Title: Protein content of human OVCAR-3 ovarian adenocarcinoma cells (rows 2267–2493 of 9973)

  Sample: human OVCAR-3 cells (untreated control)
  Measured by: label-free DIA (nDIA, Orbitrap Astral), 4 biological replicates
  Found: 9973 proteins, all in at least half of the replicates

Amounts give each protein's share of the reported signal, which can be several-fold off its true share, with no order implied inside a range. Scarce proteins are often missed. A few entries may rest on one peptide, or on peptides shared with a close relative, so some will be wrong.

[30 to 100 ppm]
AACS (Acetoacetyl-CoA synthetase); AAMDC (Mth938 domain-containing protein); AATF (Protein AATF); ABHD11 (sn-1-specific diacylglycerol lipase ABHD11); ACOT9 (Acyl-coenzyme A thioesterase 9, mitochondrial); ACSL4 (Long-chain-fatty-acid--CoA ligase 4); ADISSP (Adipose-secreted signaling protein); AFDN (Afadin); AGFG1 (Arf-GAP domain and FG repeat-containing protein 1); ALCAM (CD166 antigen); ALG3 (Dol-P-Man:Man(5)GlcNAc(2)-PP-Dol alpha-1,3-mannosyltransferase); AMPD2 (AMP deaminase 2); ANAPC7 (Anaphase-promoting complex subunit 7); ANK3 (Ankyrin-3); ANKRD17 (Ankyrin repeat domain-containing protein 17); AP1M1 (AP-1 complex subunit mu-1); AP1M2 (AP-1 complex subunit mu-2); AP1S1 (AP-1 complex subunit sigma-1A); AP3B2 (AP-3 complex subunit beta-2); AP3M1 (AP-3 complex subunit mu-1).
ARFGAP1 (ADP-ribosylation factor GTPase-activating protein 1); ARFIP2 (Arfaptin-2); ARL8A (ADP-ribosylation factor-like protein 8A); ARPP19 (cAMP-regulated phosphoprotein 19); ASPH (Aspartyl/asparaginyl beta-hydroxylase); ASPSCR1 (Tether containing UBX domain for GLUT4); ATP2B3 (Plasma membrane calcium-transporting ATPase 3); ATP6V1H (V-type proton ATPase subunit H); BCAS2 (Pre-mRNA-splicing factor SPF27); CASP6 (Caspase-6); CASP7 (Caspase-7); CD46 (Membrane cofactor protein); CDC42BPB (Serine/threonine-protein kinase MRCK beta); CDC73 (Parafibromin); CDH3 (Cadherin-3); CENPF (Centromere protein F); CHAF1B (Chromatin assembly factor 1 subunit B); CIP2A (Protein CIP2A); CISD1 (CDGSH iron-sulfur domain-containing protein 1); CLASP1 (CLIP-associating protein 1).
CLTB (Clathrin light chain B); CNOT3 (CCR4-NOT transcription complex subunit 3); CNOT9 (CCR4-NOT transcription complex subunit 9); COL12A1 (Collagen alpha-1(XII) chain); COPS7A (COP9 signalosome complex subunit 7a); CPPED1 (Serine/threonine-protein phosphatase CPPED1); CPVL (Probable serine carboxypeptidase CPVL); CUL1 (Cullin-1); CUL2 (Cullin-2); CYB5A (Cytochrome b5); DCAF7 (DDB1- and CUL4-associated factor 7); DCTD (Deoxycytidylate deaminase); DCUN1D1 (DCN1-like protein 1); DDB2 (DNA damage-binding protein 2); DDX54 (ATP-dependent RNA helicase DDX54); DERA (Deoxyribose-phosphate aldolase); DERPC (Decreased expression in renal and prostate cancer protein); DHFR (Dihydrofolate reductase); DHRS4 (Dehydrogenase/reductase SDR family member 4); DHX57 (Putative ATP-dependent RNA helicase DHX57).
DHX8 (ATP-dependent RNA helicase DHX8); DNAJC10 (DnaJ homolog subfamily C member 10); DNAJC8 (DnaJ homolog subfamily C member 8); DNASE2 (Deoxyribonuclease-2-alpha); DPPA4 (Developmental pluripotency-associated protein 4); EDC3 (Enhancer of mRNA-decapping protein 3); EGFR (Epidermal growth factor receptor); EIF2B2 (Translation initiation factor eIF2B subunit beta); EIF2B5 (Translation initiation factor eIF2B subunit epsilon); ELP3 (Elongator complex protein 3); EMC2 (ER membrane protein complex subunit 2); EPN2 (Epsin-2); ETHE1 (Persulfide dioxygenase ETHE1, mitochondrial); EVA1A (Protein eva-1 homolog A); FADS2 (Acyl-CoA 6-desaturase); FAT2 (Protocadherin Fat 2); FHL1 (Four and a half LIM domains protein 1); FHL2 (Four and a half LIM domains protein 2); FKBP11 (Peptidyl-prolyl cis-trans isomerase FKBP11); FUCA1 (Tissue alpha-L-fucosidase).
GBP1 (Guanylate-binding protein 1); GET4 (Golgi to ER traffic protein 4 homolog); GLMN (Glomulin); GMPR2 (GMP reductase 2); GNAQ (Guanine nucleotide-binding protein G(q) subunit alpha); GOLT1B (Vesicle transport protein GOT1B); GSTZ1 (Maleylacetoacetate isomerase); GTF2A1 (Transcription initiation factor IIA subunit 1); GTF2F2 (General transcription factor IIF subunit 2); GYS1 (Glycogen [starch] synthase, muscle); HMGA2 (High mobility group protein HMGI-C); HNRNPLL (Heterogeneous nuclear ribonucleoprotein L-like); HS3ST3B1 (Heparan sulfate glucosamine 3-O-sulfotransferase 3B1); HSBP1 (Heat shock factor-binding protein 1); HSPA14 (Heat shock 70 kDa protein 14); IDH3B (Isocitrate dehydrogenase [NAD] subunit beta, mitochondrial); ILK (Scaffold protein ILK); INTS11 (Integrator complex subunit 11); IPO8 (Importin-8); ISY1 (Pre-mRNA-splicing factor ISY1 homolog).
ITSN1 (Intersectin-1); KIFC1 (Kinesin-like protein KIFC1); KPNA1 (Importin subunit alpha-5); KPNA6 (Importin subunit alpha-7); KRT4 (Keratin, type II cytoskeletal 4); KRT71 (Keratin, type II cytoskeletal 71); KRT80 (Keratin, type II cytoskeletal 80); LAMB1 (Laminin subunit beta-1); LARP4B (La-related protein 4B); LSM7 (U6 snRNA-associated Sm-like protein LSm7); LYAR (Cell growth-regulating nucleolar protein); MAGED2 (Melanoma-associated antigen D2); MAGT1 (Dolichyl-diphosphooligosaccharide--protein glycosyltransferase subunit MAGT1); MAVS (Mitochondrial antiviral-signaling protein); MCCC2 (Methylcrotonoyl-CoA carboxylase beta chain, mitochondrial); MCU (Calcium uniporter protein, mitochondrial); MDN1 (Midasin); MED29 (Mediator of RNA polymerase II transcription subunit 29); MESD (LRP chaperone MESD); METTL13 (eEF1A lysine and N-terminal methyltransferase).
MMAB (Corrinoid adenosyltransferase MMAB); MRPL10 (Large ribosomal subunit protein uL10m); MRPL14 (Large ribosomal subunit protein uL14m); MRPL20 (Large ribosomal subunit protein bL20m); MRPL23 (Large ribosomal subunit protein uL23m); MRPL4 (Large ribosomal subunit protein uL4m); MRPL41 (Large ribosomal subunit protein mL41); MRPL49 (Large ribosomal subunit protein mL49); MRPL58 (Large ribosomal subunit protein mL62); MRPS18A (Large ribosomal subunit protein mL66); MRPS35 (Small ribosomal subunit protein mS35); MRPS9 (Small ribosomal subunit protein uS9m); MYO6 (Unconventional myosin-VI); NBN (Nibrin); NCAPD2 (Condensin complex subunit 1); NCBP2 (Nuclear cap-binding protein subunit 2); NDUFA12 (NADH dehydrogenase [ubiquinone] 1 alpha subcomplex subunit 12); NELFCD (Negative elongation factor C/D); NFYC (Nuclear transcription factor Y subunit gamma); NIF3L1 (NIF3-like protein 1).
NKRF (NF-kappa-B-repressing factor); NOB1 (RNA-binding protein NOB1); NTMT1 (N-terminal Xaa-Pro-Lys N-methyltransferase 1); NUP160 (Nuclear pore complex protein Nup160); NUP37 (Nucleoporin Nup37); NUP62 (Nuclear pore glycoprotein p62); OTUD6B (Deubiquitinase OTUD6B); PARP14 (Protein mono-ADP-ribosyltransferase PARP14); PGGT1B (Geranylgeranyl transferase type-1 subunit beta); PHF6 (PHD finger protein 6); PHPT1 (14 kDa phosphohistidine phosphatase); PITHD1 (PITH domain-containing protein 1); PLCB3 (1-phosphatidylinositol 4,5-bisphosphate phosphodiesterase beta-3); POLR1D (DNA-directed RNA polymerases I and III subunit RPAC2); POLR2H (DNA-directed RNA polymerases I, II, and III subunit RPABC3); PON2 (Serum paraoxonase/arylesterase 2); PPAN (Suppressor of SWI4 1 homolog); PPP2R1B (Serine/threonine-protein phosphatase 2A 65 kDa regulatory subunit A beta isoform); PPP2R5D (Serine/threonine-protein phosphatase 2A 56 kDa regulatory subunit delta isoform); PPP4C (Serine/threonine-protein phosphatase 4 catalytic subunit).
PRKAG2 (5'-AMP-activated protein kinase subunit gamma-2); PRKAR1A (cAMP-dependent protein kinase type I-alpha regulatory subunit); PSMD10 (26S proteasome non-ATPase regulatory subunit 10); PTPN23 (Tyrosine-protein phosphatase non-receptor type 23); PUS7 (Pseudouridylate synthase 7 homolog); PYCARD (Apoptosis-associated speck-like protein containing a CARD); QTRT1 (Queuine tRNA-ribosyltransferase catalytic subunit 1); RAB3GAP1 (Rab3 GTPase-activating protein catalytic subunit); RAB4A (Ras-related protein Rab-4A); RBM17 (Splicing factor 45); RCOR1 (REST corepressor 1); REXO2 (Oligoribonuclease, mitochondrial); RFC1 (Replication factor C subunit 1); RGS10 (Regulator of G-protein signaling 10); RHOT1 (Mitochondrial Rho GTPase 1); RHOT2 (Mitochondrial Rho GTPase 2); RPE (Ribulose-phosphate 3-epimerase); RRAGB (Ras-related GTP-binding protein B); SCARB2 (Lysosome membrane protein 2); SCYL2 (SCY1-like protein 2).
SEPHS1 (Selenide, water dikinase 1); SEPTIN10 (Septin-10); SH3GL1 (Endophilin-A2); SLC16A3 (Monocarboxylate transporter 4); SMAP1 (Stromal membrane-associated protein 1); SMARCA1 (SWI/SNF-related matrix-associated actin-dependent regulator of chromatin subfamily A member 1); SMNDC1 (Survival of motor neuron-related-splicing factor 30); SNAPIN (SNARE-associated protein Snapin); SNCG (Gamma-synuclein); SNTB1 (Beta-1-syntrophin); SPC24 (Kinetochore protein Spc24); SPTLC1 (Serine palmitoyltransferase 1); SPTLC2 (Serine palmitoyltransferase 2); SQOR (Sulfide:quinone oxidoreductase, mitochondrial); SRA1 (Steroid receptor RNA activator 1); STK26 (Serine/threonine-protein kinase 26); STK3 (Serine/threonine-protein kinase 3); SYNE2 (Nesprin-2); TACO1 (Translational activator of cytochrome c oxidase 1); TBRG4 (FAST kinase domain-containing protein 4).
TCEA2 (Transcription elongation factor A protein 2); TFB2M (Dimethyladenosine transferase 2, mitochondrial); TGOLN2 (Trans-Golgi network integral membrane protein 2); THOC1 (THO complex subunit 1); TIMP3 (Metalloproteinase inhibitor 3); TLE1 (Transducin-like enhancer protein 1); TMEM123 (Porimin); TP53RK (EKC/KEOPS complex subunit TP53RK); TPX2 (Targeting protein for Xklp2); TRIP10 (Cdc42-interacting protein 4); TRMT5 (tRNA (guanine(37)-N(1))-methyltransferase); TRMT61A (tRNA (adenine(58)-N(1))-methyltransferase catalytic subunit TRMT61A); TSPO (Translocator protein); TUBG1 (Tubulin gamma-1 chain); UBE2Z (Ubiquitin-conjugating enzyme E2 Z); UBFD1 (Ubiquitin domain-containing protein UBFD1); UQCR10 (Cytochrome b-c1 complex subunit 9); UTP14A (U3 small nucleolar RNA-associated protein 14 homolog A); UTP20 (Small subunit processome component 20 homolog); UTP4 (U3 small nucleolar RNA-associated protein 4 homolog).
VAV2 (Guanine nucleotide exchange factor VAV2); VMA21 (Vacuolar ATPase assembly integral membrane protein VMA21); VPS16 (Vacuolar protein sorting-associated protein 16 homolog); WDR33 (pre-mRNA 3' end processing protein WDR33); WDR82 (WD repeat-containing protein 82); YRDC (Threonylcarbamoyl-AMP synthase); ZNF622 (Cytoplasmic 60S subunit biogenesis factor ZNF622).